MAVS, Caspase recruitment domain-containing protein in Felis catus

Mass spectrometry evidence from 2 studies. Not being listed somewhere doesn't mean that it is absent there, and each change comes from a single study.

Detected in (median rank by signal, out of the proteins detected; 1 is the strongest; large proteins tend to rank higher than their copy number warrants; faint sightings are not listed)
• renal medulla; #1400 of 2400 (1 study)
• renal cortex; #1600 of 2600 (1 study)
• skeletal muscle; #1400 of 2100 (1 study)